**A0A8V1A944, Translation elongation factor EFTs/EF1B dimerisation domain-containing protein, Gallus gallus**

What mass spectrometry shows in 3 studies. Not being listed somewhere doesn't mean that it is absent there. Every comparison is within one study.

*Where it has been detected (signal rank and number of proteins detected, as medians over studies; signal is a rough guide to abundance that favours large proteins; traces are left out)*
  DT40 cells [#890 of 4100 (1 study)]
  brain [#1700 of 6300 (1 study)]
  liver [#1500 of 5300 (1 study)]